Title: PE P-18:0_18:4

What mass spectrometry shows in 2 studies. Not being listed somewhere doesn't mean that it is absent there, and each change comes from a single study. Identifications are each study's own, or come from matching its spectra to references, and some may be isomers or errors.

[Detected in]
MCF-7 cells (Homo sapiens)  1 study
A549 cells (Homo sapiens)  1 study

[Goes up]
doxycycline vs no doxycycline, full-length NRF2 construct, in human A549 lung cancer cells with doxycycline-inducible NRF2 shRNA and rescue construct: 1.8× (n=4)